**PC O-33:1**

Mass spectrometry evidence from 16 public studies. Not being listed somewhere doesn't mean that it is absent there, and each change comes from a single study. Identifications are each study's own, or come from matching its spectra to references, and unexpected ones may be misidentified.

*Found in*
* feces (Mus musculus)  2 studies
* HEK293 cells (Homo sapiens)  1 study
* K562 cells (Homo sapiens)  1 study
* blood plasma (Homo sapiens)  1 study
* 22Rv1 cells (Homo sapiens)  1 study
* superior frontal grey matter (Homo sapiens)  1 study
* superior frontal white matter (Homo sapiens)  1 study
* superior parietal grey matter (Homo sapiens)  1 study
* superior parietal white matter (Homo sapiens)  1 study
* HCT116 spheroids (Homo sapiens)  1 study
* HT-29 spheroids (Homo sapiens)  1 study
* U2OS cells (Homo sapiens)  1 study
* MIA PaCa-2 cells (Homo sapiens)  1 study
* frontal cortex (Homo sapiens)  1 study
* testis (Mus musculus)  1 study
* blood serum (Mus musculus)  1 study
* liver (Mus musculus)  1 study
* lung (Mus musculus)  1 study
* CD8+ T cells (Mus musculus)  1 study
* mPDAC1 cells (Mus musculus)  1 study
* pancreatic cancer cells (Mus musculus)  1 study
* optic chiasm (Xenopus laevis)  1 study

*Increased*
* human HCT 116 colorectal cancer spheroids | cerulenin (IC50, 48 h) vs control | 1.6× (n=5)
* KrasG12D; Trp53-null mouse pancreatic ductal adenocarcinoma cells (mPDAC1) cultured in RPMI-1640 | lipid-depleted vs lipid-replete serum, in RPMI | 5× (n=3)
* KrasG12D; Trp53-null mouse pancreatic ductal adenocarcinoma cells (mPDAC1) cultured in TIFM | lipid-depleted vs lipid-replete serum, in TIFM | 3.5× (n=3)
* KrasG12D; Trp53-null mouse pancreatic ductal adenocarcinoma cells (mPDAC1) cultured in TIFM supplemented with 1.149 mM arginine | lipid-depleted vs lipid-replete serum, in TIFM + arginine | 3.9× (n=3)

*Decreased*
* activated OT-I CD8+ T cells from mice expanded in culture | phosphoethanolamine (1 day) vs control medium | 2.2× (n=5)
* activated OT-I CD8+ T cells from mice expanded in culture | phosphoethanolamine (3 days) vs control medium | 3.5× (n=5)
* activated OT-I CD8+ T cells from mice expanded in culture | phosphoethanolamine (5 days) vs control medium | 3.6× (n=5)